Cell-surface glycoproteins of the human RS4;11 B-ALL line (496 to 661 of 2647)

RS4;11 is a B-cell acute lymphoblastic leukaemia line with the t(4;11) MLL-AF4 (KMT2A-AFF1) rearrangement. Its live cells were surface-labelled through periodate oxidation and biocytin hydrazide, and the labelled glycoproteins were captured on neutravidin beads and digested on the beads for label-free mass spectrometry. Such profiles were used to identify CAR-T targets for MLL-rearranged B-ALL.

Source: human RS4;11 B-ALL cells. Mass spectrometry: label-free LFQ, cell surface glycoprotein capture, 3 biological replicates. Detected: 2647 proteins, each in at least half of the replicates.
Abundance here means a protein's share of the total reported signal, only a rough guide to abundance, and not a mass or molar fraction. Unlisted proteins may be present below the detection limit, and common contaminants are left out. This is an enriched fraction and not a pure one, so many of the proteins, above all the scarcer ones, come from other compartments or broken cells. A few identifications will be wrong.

Rank	Symbol	Description	Share (%)	Annotated in
496	CLDND1	Claudin domain-containing protein 1	0.027	cell junction and tight junction
497	RPS5	Small ribosomal subunit protein uS7	0.027	cytoplasm and nucleus
498	SNRNP70	U1 small nuclear ribonucleoprotein 70 kDa	0.027	nucleus and nucleoplasm
499	SF3B3	Splicing factor 3B subunit 3	0.027	nucleus
500	TOP1	DNA topoisomerase 1	0.027	nucleus and nucleolus
501	RCC2	Protein RCC2	0.027	nucleus and nucleolus
502	ADAM17	Disintegrin and metalloproteinase domain-containing protein 17	0.027	cell membrane
503	NDUFS2	NADH dehydrogenase [ubiquinone] iron-sulfur protein 2, mitochondrial	0.027	mitochondrion
504	SMC2	Structural maintenance of chromosomes protein 2	0.027	nucleus and cytoplasm
505	IGLL1	Immunoglobulin lambda-like polypeptide 1	0.027	endoplasmic reticulum and secreted
506	C1QBP	Complement component 1 Q subcomponent-binding protein, mitochondrial	0.027	mitochondrion and nucleus
507	SMC4	Structural maintenance of chromosomes protein 4	0.027	nucleus and cytoplasm
508	CCT5	T-complex protein 1 subunit epsilon	0.027	cytoplasm and cytoskeleton
509	CD58	Lymphocyte function-associated antigen 3	0.027	cell membrane
510	OPA1	Dynamin-like GTPase OPA1, mitochondrial	0.027	mitochondrion
511	SNRPB/SNRPN	Small nuclear ribonucleoprotein-associated proteins B and B'	0.027	cytoplasm and cytosol
512	LAS1L	Ribosomal biogenesis protein LAS1L	0.027	nucleus and nucleolus
513	PRDX3	Thioredoxin-dependent peroxide reductase, mitochondrial	0.026	mitochondrion and cytoplasm
514	ERLIN2	Erlin-2	0.026	endoplasmic reticulum
515	ARHGEF2	Rho guanine nucleotide exchange factor 2	0.026	cytoplasm and cytoskeleton
516	HCFC1	Host cell factor 1	0.026	cytoplasm and nucleus
517	NAMPT	Nicotinamide phosphoribosyltransferase	0.026	nucleus and cytoplasm
518	EFNB1	Ephrin-B1	0.026	cell membrane and membrane raft
519	PRPF6	Pre-mRNA-processing factor 6	0.026	nucleus and nucleoplasm
520	ERAP1	Endoplasmic reticulum aminopeptidase 1	0.026	endoplasmic reticulum
521	SUN2	SUN domain-containing protein 2	0.025	nucleus and endosome membrane
522	ZNF326	DBIRD complex subunit ZNF326	0.025	nucleus
523	NOL9	Polynucleotide 5'-hydroxyl-kinase NOL9	0.025	nucleus and nucleolus
524	UTP20	Small subunit processome component 20 homolog	0.025	nucleus and nucleolus
525	PTPRS	Receptor-type tyrosine-protein phosphatase S	0.025	cell membrane and cell projection
526	RUNX1	Runt-related transcription factor 1	0.025	nucleus
527	AHCTF1	Protein ELYS	0.025	cytoplasm and nucleus
528	PAICS	Bifunctional phosphoribosylaminoimidazole carboxylase/phosphoribosylaminoimidazole succinocarboxamide synthetase	0.025	
529	FAT1	Protocadherin Fat 1	0.024	cell membrane and nucleus
530	UBA1	Ubiquitin-like modifier-activating enzyme 1	0.024	cytoplasm and mitochondrion
531	MPZL1	Myelin protein zero-like protein 1	0.024	membrane
532	ABCF2	ATP-binding cassette sub-family F member 2	0.024	
533	ACAA2	3-ketoacyl-CoA thiolase, mitochondrial	0.024	mitochondrion
534	MRPS22	Small ribosomal subunit protein mS22	0.024	mitochondrion
535	PDS5A	Sister chromatid cohesion protein PDS5 homolog A	0.024	nucleus
536	NOC2L	Nucleolar complex protein 2 homolog	0.024	nucleus and nucleoplasm
537	PCMT1	Protein-L-isoaspartate(D-aspartate) O-methyltransferase	0.024	cytoplasm and cytosol
538	IL17RA	Interleukin-17 receptor A	0.023	cell membrane and secreted
539	NCLN	BOS complex subunit NCLN	0.023	endoplasmic reticulum
540	TOP3A	DNA topoisomerase 3-alpha	0.023	mitochondrion
541	IQGAP1	Ras GTPase-activating-like protein IQGAP1	0.023	cell membrane and nucleus
542	ITGA6	Integrin alpha-6	0.023	cell membrane
543	UPF1	Regulator of nonsense transcripts 1	0.023	cytoplasm and p-body
544	MYL6	Myosin light polypeptide 6	0.023	
545	PTBP1	Polypyrimidine tract-binding protein 1	0.023	nucleus
546	PDCD6IP	Programmed cell death 6-interacting protein	0.023	cytoplasm and cytosol
547	U2SURP	U2 snRNP-associated SURP motif-containing protein	0.023	nucleus
548	MARS1	Methionine--tRNA ligase, cytoplasmic	0.023	cytoplasm and cytosol
549	SLC43A1	Large neutral amino acids transporter small subunit 3	0.023	cell membrane and apical cell membrane
550	NPEPPS	Puromycin-sensitive aminopeptidase	0.023	cytoplasm and cytosol
551	MTHFD1	C-1-tetrahydrofolate synthase, cytoplasmic	0.023	cytoplasm
552	SMARCC1	SWI/SNF complex subunit SMARCC1	0.023	nucleus and cytoplasm
553	DSP	Desmoplakin	0.023	cell junction and desmosome
554	LONP1	Lon protease homolog, mitochondrial	0.022	mitochondrion
555	MYO1B	Unconventional myosin-Ib	0.022	
556	CAMK2D	Calcium/calmodulin-dependent protein kinase type II subunit delta	0.022	cell membrane and sarcolemma
557	ATP1B1	Sodium/potassium-transporting ATPase subunit beta-1	0.022	cell membrane and apical cell membrane
558	HACD3	Very-long-chain (3R)-3-hydroxyacyl-CoA dehydratase 3	0.022	endoplasmic reticulum
559	ELFN2	Protein phosphatase 1 regulatory subunit 29	0.022	membrane
560	SLC26A6	Solute carrier family 26 member 6	0.022	cell membrane and apical cell membrane
561	KDELR1	ER lumen protein-retaining receptor 1	0.022	Golgi and cytoplasmic vesicle
562	GART	Trifunctional purine biosynthetic protein adenosine-3	0.022	
563	EVI2B	Protein EVI2B	0.022	membrane
564	FLNA	Filamin-A	0.022	cytoplasm and cell cortex
565	CCAR2	Cell cycle and apoptosis regulator protein 2	0.022	nucleus and cytoplasm
566	FN1	Fibronectin	0.022	secreted and extracellular space
567	FLVCR1	Choline/ethanolamine transporter FLVCR1	0.022	cell membrane and mitochondrion
568	RPS13	Small ribosomal subunit protein uS15	0.022	cytoplasm and nucleus
569	NDUFA10	NADH dehydrogenase [ubiquinone] 1 alpha subcomplex subunit 10, mitochondrial	0.022	mitochondrion
570	CELSR1	Cadherin EGF LAG seven-pass G-type receptor 1	0.022	cell membrane
571	HNRNPR	Heterogeneous nuclear ribonucleoprotein R	0.022	nucleus and microsome
572	DOCK2	Dedicator of cytokinesis protein 2	0.021	endomembrane system and cytoplasm
573	IARS2	Isoleucine--tRNA ligase, mitochondrial	0.021	mitochondrion
574	ATP13A3	Polyamine-transporting ATPase 13A3	0.021	recycling endosome membrane and early endosome membrane
575	TOMM70	Mitochondrial import receptor subunit TOM70	0.021	mitochondrion
576	HSPH1	Heat shock protein 105 kDa	0.021	cytoplasm
577	SLC25A10	Mitochondrial dicarboxylate carrier	0.021	mitochondrion
578	CCT6A	T-complex protein 1 subunit zeta	0.021	cytoplasm
579	TMC8	Transmembrane channel-like protein 8	0.021	endoplasmic reticulum and Golgi
580	SLC25A13	Electrogenic aspartate/glutamate antiporter SLC25A13, mitochondrial	0.021	mitochondrion
581	HEATR1	HEAT repeat-containing protein 1	0.021	nucleus and nucleolus
582	RRP12	RRP12-like protein	0.021	nucleus and nucleolus
583	RPL22	Large ribosomal subunit protein eL22	0.021	cytoplasm
584	SSR1	Translocon-associated protein subunit alpha	0.021	endoplasmic reticulum
585	THRAP3	Thyroid hormone receptor-associated protein 3	0.021	nucleus and nucleoplasm
586	TMED10	Transmembrane emp24 domain-containing protein 10	0.021	endoplasmic reticulum and Golgi
587	SFXN1	Sideroflexin-1	0.021	mitochondrion
588	CTNNA1	Catenin alpha-1	0.021	cytoplasm and cytoskeleton
589	PRNP	Major prion protein	0.021	cell membrane and Golgi
590	FADS2	Acyl-CoA 6-desaturase	0.021	endoplasmic reticulum
591	TMPO	Lamina-associated polypeptide 2, isoform alpha	0.02	nucleus and chromosome
592	SUGP2	SURP and G-patch domain-containing protein 2	0.02	nucleus
593	SRRM1	Serine/arginine repetitive matrix protein 1	0.02	nucleus
594	CTSC	Dipeptidyl peptidase 1	0.02	lysosome
595	SLC39A6	Zinc transporter ZIP6	0.02	cell membrane and cell projection
596	NOP2	28S rRNA (cytosine(4447)-C(5))-methyltransferase	0.02	nucleus and nucleolus
597	DYNLL1	Dynein light chain 1, cytoplasmic	0.02	cytoplasm and cytoskeleton
598	PSMD3	26S proteasome non-ATPase regulatory subunit 3	0.02	
599	LRRC15	Leucine-rich repeat-containing protein 15	0.02	cell membrane
600	OXCT1	Succinyl-CoA:3-ketoacid coenzyme A transferase 1, mitochondrial	0.02	mitochondrion
601	SNRPD2	Small nuclear ribonucleoprotein Sm D2	0.02	cytoplasm and cytosol
602	MCM5	DNA replication licensing factor MCM5	0.02	nucleus and chromosome
603	MTA2	Metastasis-associated protein MTA2	0.02	nucleus
604	CADM2	Cell adhesion molecule 2	0.02	cell membrane and synapse
605	RALY	RNA-binding protein Raly	0.02	nucleus
606	RPL7L1	Ribosomal protein uL30-like	0.02	
607	IPO5	Importin-5	0.02	cytoplasm and nucleus
608	WNT16	Protein Wnt-16	0.02	secreted and extracellular space
609	PHF6	PHD finger protein 6	0.019	nucleus and nucleolus
610	FTSJ3	pre-rRNA 2'-O-ribose RNA methyltransferase FTSJ3	0.019	nucleus and nucleolus
611	YWHAZ	14-3-3 protein zeta/delta	0.019	cytoplasm and melanosome
612	IL1RAP	Interleukin-1 receptor accessory protein	0.019	cell membrane and secreted
613	HK1	Hexokinase-1	0.019	mitochondrion and cytoplasm
614	NCAPD2	Condensin complex subunit 1	0.019	nucleus and cytoplasm
615	RPL6	Large ribosomal subunit protein eL6	0.019	cytoplasm and cytosol
616	ATP7A	Copper-transporting ATPase 1	0.019	Golgi and cell membrane
617	DNAJA1	DnaJ homolog subfamily A member 1	0.019	membrane and cytoplasm
618	LUC7L2	Putative RNA-binding protein Luc7-like 2	0.019	nucleus and nucleoplasm
619	DPEP1	Dipeptidase 1	0.019	apical cell membrane and cell projection
620	H1-5	Histone H1.5	0.019	nucleus and chromosome
621	KIF16B	Kinesin-like protein KIF16B	0.019	cytoplasm and cytoskeleton
622	NSUN2	RNA cytosine C(5)-methyltransferase NSUN2	0.019	nucleus and nucleolus
623	RPS17	Small ribosomal subunit protein eS17	0.019	cytoplasm and nucleus
624	RAB7A	Ras-related protein Rab-7a	0.019	cytoplasmic vesicle and phagosome membrane
625	PPA1	Inorganic pyrophosphatase	0.019	cytoplasm
626	SLC20A2	Sodium-dependent phosphate transporter 2	0.019	cell membrane and apical cell membrane
627	ERGIC1	Endoplasmic reticulum-Golgi intermediate compartment protein 1	0.019	endoplasmic reticulum and Golgi
628	ESYT1	Extended synaptotagmin-1	0.019	endoplasmic reticulum and cell membrane
629	PFKM	ATP-dependent 6-phosphofructokinase, muscle type	0.019	cytoplasm
630	DNM2	Dynamin-2	0.019	cytoplasm and cytoskeleton
631	DECR1	2,4-dienoyl-CoA reductase [(3E)-enoyl-CoA-producing], mitochondrial	0.018	mitochondrion
632	SEMA4C	Semaphorin-4C	0.018	postsynaptic density membrane and cytoplasmic vesicle
633	OGDH	2-oxoglutarate dehydrogenase complex component E1	0.018	mitochondrion and nucleus
634	SCRIB	Protein scribble homolog	0.018	cell membrane and cell junction
635	PLAUR	Urokinase plasminogen activator surface receptor	0.018	cell membrane and cell projection
636	GARS1	Glycine--tRNA ligase	0.018	cytoplasm and cell projection
637	ALDH1B1	Aldehyde dehydrogenase X, mitochondrial	0.018	mitochondrion
638	RRP1B	Ribosomal RNA processing protein 1 homolog B	0.018	nucleus and nucleolus
639	PSMD2	26S proteasome non-ATPase regulatory subunit 2	0.018	
640	GFPT1	Glutamine--fructose-6-phosphate aminotransferase [isomerizing] 1	0.018	
641	RAD21	Double-strand-break repair protein rad21 homolog	0.018	nucleus and chromosome
642	EMP3	Epithelial membrane protein 3	0.018	membrane
643	CPT1A	Carnitine O-palmitoyltransferase 1, liver isoform	0.018	mitochondrion
644	SLC52A2	Solute carrier family 52, riboflavin transporter, member 2	0.018	cell membrane
645	USP7	Ubiquitin carboxyl-terminal hydrolase 7	0.018	nucleus and cytoplasm
646	PGK1	Phosphoglycerate kinase 1	0.018	cytoplasm and cytosol
647	ESAM	Endothelial cell-selective adhesion molecule	0.018	cell junction and adherens junction
648	NPC1	NPC intracellular cholesterol transporter 1	0.018	late endosome membrane and lysosome
649	NUP98	Nuclear pore complex protein Nup98-Nup96	0.018	nucleus and nuclear pore complex
650	TUBG1/TUBG2	Tubulin gamma-1 chain	0.018	cytoplasm and cytoskeleton
651	NUP188	Nucleoporin NUP188	0.018	nucleus and nuclear pore complex
652	CYFIP2	Cytoplasmic FMR1-interacting protein 2	0.018	cytoplasm and nucleus
653	LRRC59	Leucine-rich repeat-containing protein 59	0.018	microsome membrane and endoplasmic reticulum
654	RPSA	Small ribosomal subunit protein uS2	0.018	cell membrane and cytoplasm
655	PSMC5	26S proteasome regulatory subunit 8	0.018	cytoplasm and nucleus
656	RUVBL1	RuvB-like 1	0.018	nucleus and nucleoplasm
657	COX6C	Cytochrome c oxidase subunit 6C	0.018	mitochondrion
658	MTHFD1L	Monofunctional C1-tetrahydrofolate synthase, mitochondrial	0.017	mitochondrion
659	PFN1	Profilin-1	0.017	cytoplasm and cytoskeleton
660	KARS1	Lysine--tRNA ligase	0.017	cytoplasm and cytosol
661	TMED7	Transmembrane emp24 domain-containing protein 7	0.017	endoplasmic reticulum and Golgi